Title: Cis-aconitate decarboxylase (Acod1), Mus musculus

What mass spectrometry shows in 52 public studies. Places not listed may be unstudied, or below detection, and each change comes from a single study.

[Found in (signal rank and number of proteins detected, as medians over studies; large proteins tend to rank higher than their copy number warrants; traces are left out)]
lung neutrophils [#220 of 4200 (1 study)]
spinal cord macrophages [#310 of 8400 (1 study)]
bone marrow-derived dendritic cells (Mus musculus with Murine coronavirus) [#190 of 2600 (1 study)]
bone marrow-derived macrophages [#430 of 3500 (9 studies, middle half 280 to 910)]
BV-2 cells [#830 of 6000 (5 studies, 100 to 2600)]
immortalized bone marrow-derived macrophages [#810 of 3900 (4 studies, 480 to 1200)]
monocytic MDSCs [#580 of 1900 (1 study)]
RAW264.7 cells [#730 of 2800 (3 studies, 240 to 2700)]
bone marrow-derived dendritic cells [#750 of 2900 (2 studies, 720 to 790)]
bone marrow-derived macrophages (Mus musculus with Mycobacterium avium) [#720 of 2100 (1 study)]
microglia [#910 of 2800 (3 studies, 320 to 2900)]
RAW264.7 cells (Mus musculus with Streptococcus suis) [#1000 of 2800 (1 study)]
liver sinusoidal endothelial cells [#2000 of 6500 (1 study)]
preosteoclasts [#2100 of 5600 (1 study)]
IMG microglial cells [#3000 of 7700 (2 studies, 2900 to 3000)]
synovial fluid cells [#2100 of 3100 (1 study)]
immortalized macrophages [#3200 of 4900 (1 study)]
lung tumor [#3500 of 5500 (1 study)]
cultured microglia [#4700 of 7000 (1 study)]
somites [#5500 of 7800 (1 study)]

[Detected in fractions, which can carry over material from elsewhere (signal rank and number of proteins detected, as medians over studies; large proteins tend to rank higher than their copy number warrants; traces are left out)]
bone marrow, membranes [#840 of 8500 (1 study)]

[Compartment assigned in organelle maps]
mitochondrion [RAW264.7 cells]

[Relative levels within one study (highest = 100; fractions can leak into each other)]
BV-2 cells 100, cultured microglia 18

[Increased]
membrane fraction of bone marrow cells from INR leukemic mice cultured ex vivo; methyl beta-cyclodextrin (24 h) vs vehicle: 1.8× (n=3)
cytoplasmic fraction of bone marrow cells from INR leukemic mice co-cultured with bone marrow endothelial cells; Compound 27 Elovl1 inhibitor (5 days) vs vehicle: 21× (n=3)
membrane fraction of bone marrow cells from INR leukemic mice co-cultured with bone marrow endothelial cells; Compound 27 Elovl1 inhibitor (7 days) vs vehicle: 7.7× (n=3)
GM-CSF-induced bone marrow-derived dendritic cells from mice; MHV-A59 infection (24 h) vs mock: 80× (n=3)
bone marrow-derived macrophages from mice; LPS (6 h) vs untreated, wild type: 80× (n=3)
bone marrow-derived macrophages from mice; LPS (24 h) vs untreated, wild type: 160× (n=3)
bone marrow-derived macrophages from mice; LPS (48 h) vs untreated, wild type: 160× (n=3)
bone marrow-derived macrophages of C57BL/6 mice differentiated in culture with CSF1; LPS vs untreated: 14× (n=3)
conditioned medium (secretome) of cultured c-Rel knockout mouse bone marrow-derived macrophages; M1 polarisation vs M0, c-Rel knockout macrophages: quantified only in KO M1 (n=4)
bone marrow-derived macrophages differentiated in vitro with M-CSF from C57BL/6J mice; LPS (10 ng/ml, 24 h) vs untreated: 23× (n=4)
bone marrow-derived macrophages from C57BL/6 mice differentiated in culture with M-CSF; LPS and IFN-gamma (M1-like) vs IL-4 (M2-like) polarisation: 2.6× (n=3)
bone marrow-derived macrophages from C57BL/6 mice differentiated in culture with M-CSF; PGN4.9 nanoadjuvant vs no nanoadjuvant, in IL-4-polarised macrophages: 4.4× (n=3)
decellularized extracellular matrix of colon from mice; DSS colitis day 10 vs healthy: 29× (n=5)
decellularized extracellular matrix of colon from mice; DSS colitis day 80 vs healthy: 4.3× (n=5)
immortalized adult-derived mouse microglial (IMG) cells; LPS (24 h) vs untreated, in wild type cells: 23× (n=3)
immortalized adult-derived mouse microglial (IMG) cells; LPS (24 h) vs untreated, in Kdm5b knockout cells: 26× (n=3)
immortalized bone marrow-derived macrophages (iBMDMs) from mouse; LPS (200 ng/ml, 8 h) vs untreated: 3.2× (n=4)
immortalised bone marrow-derived macrophages (iBMDM) from mice, control sgRNA; LPS (6 h) vs untreated: 6× (n=4)
immortalised bone marrow-derived macrophages (iBMDM) from mice, control sgRNA; LPS (12 h) vs untreated: 7.9× (n=4)
immortalized bone-marrow-derived macrophages from mice; Pam3CSK4 (100 ng/mL, 6 h) vs untreated: 5.9× (n=3)
immortalized bone-marrow-derived macrophages from mice; extracellular Kdo2-lipid A (1 ng/mL, 24 h) vs untreated: 11× (n=3)
immortalized bone-marrow-derived macrophages from mice; transfected Kdo2-lipid A (1 ng/mL, 24 h) vs untreated: 7.1× (n=3)
immortalized bone-marrow-derived macrophages from mice; Pam3CSK4 priming then transfected Kdo2-lipid A vs untreated: 13× (n=3)
immortalized bone-marrow-derived macrophages from mice; Pam3CSK4 priming then transfected lipid IVa vs untreated: 2× (n=3)
immortalized mouse macrophages (wild type); LPS (6 h) vs untreated: 73× (n=3)
immortalized mouse macrophages (wild type); LPS (24 h) vs untreated: 120× (n=3)
immortalized mouse macrophages with CRISPR MARCKS knockout; LPS (6 h) vs untreated, in MARCKS knockout cells: 69× (n=3)
immortalized mouse macrophages with CRISPR MARCKS knockout; LPS (24 h) vs untreated, in MARCKS knockout cells: 100× (n=3)
J774.2 mouse macrophage cells; Mycobacterium tuberculosis infection (MOI 5, 24 h) vs uninfected: 10× (n=3)
kidney of adult male C57BL/6 mice; sepsis-associated acute kidney injury vs sepsis without kidney injury, both 24 h after LPS: 2.9× (n=6)
liver of mice; CDAHFD vs regular chow: quantified only in CDAHFD (n=6)
macrophages differentiated in culture from mouse Hoxb8 progenitors with M-CSF; LPS (100 ng/ml, 24 h) vs untrained: 30× (n=4)
macrophages differentiated in culture from mouse Hoxb8 progenitors with M-CSF; poly(I:C) (10 µg/ml, 24 h) vs untrained: 28× (n=4)
MutuDC dendritic cell line from mouse; CpG vs mock: quantified only in CpG (n=3)
preosteoclasts derived from mouse bone marrow cells cultured with M-CSF; RANKL vs no RANKL, both with M-CSF and arginine: 3.3× (n=4)
mouse RAW264.7 macrophage cell line; IFN-γ and LPS (24 h) vs untreated: 190× (n=3, technical repeats)
phagosomes isolated from RAW264.7 mouse macrophages; IFN-γ activation vs resting: quantified only in IFN-γ (n=3)
RAW264.7-Dox-Cas9 mouse macrophage cells with Cas9 induced by doxycycline; LPS vs untreated, in ROSA control knockout cells: 36× (n=3)
mouse RAW 264.7 macrophage cells; LPS (24 h) vs untreated: 5× (n=3)

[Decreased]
bone marrow-derived macrophages of C57BL/6 mice differentiated in culture with CSF1; dexamethasone vs untreated: 21× (n=3)
bone marrow-derived macrophages of C57BL/6 mice differentiated in culture with CSF1; CpdA vs untreated: 8.5× (n=3)
bone marrow-derived macrophages differentiated in vitro with M-CSF from C57BL/6J mice; LPS plus dexamethasone vs LPS alone (24 h): 2.1× (n=4)
Hoxb8-immortalized myeloid progenitors from C57BL/6 mice differentiated into macrophages in culture; CCDC134 knockout vs control sgRen: 2× (n=4)
immortalized adult-derived mouse microglial (IMG) cells; interleukin-4 (24 h) vs untreated, in Kdm5b knockout cells: 1.5× (n=3)
immortalized bone marrow-derived macrophages (iBMDMs) from mouse; norbergenin (50 µM, 1 h) pretreatment before LPS vs LPS alone: 3.3× (n=4)
immortalized bone-marrow-derived macrophages from mice; extracellular lipid IVa vs extracellular Kdo2-lipid A (1 ng/mL, 24 h): 12× (n=3)
RAW264.7-Dox-Cas9 mouse macrophage cells with Cas9 induced by doxycycline; Psmb7 knockout vs ROSA control knockout, both stimulated with LPS: 1.9× (n=3)

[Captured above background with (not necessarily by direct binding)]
streptavidin pull-downs of biotinylated proteins from BV-2 mouse microglia expressing TurboID alone vs streptavidin pull-downs of biotinylated proteins from untransduced BV-2 mouse microglia; TurboID-expressing cells vs untransduced cells, both with biotin and PBS: quantified only in TurboID PBS (n=3)
streptavidin pull-downs of biotinylated proteins from mouse RAW264.7 macrophage cells expressing TurboID; TurboID-TTP pull-down vs TurboID alone, both after epoxomicin for 4 h: 4.5× (n=3)

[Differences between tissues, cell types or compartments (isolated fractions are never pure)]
Salmonella-infected cecal mucosa of adult C57BL/6 mice, laser-capture microdissected, day 3 after infection; FnBPA5-positive vs FnBPA5-negative regions: quantified only in FnBPA5 positive (n=4)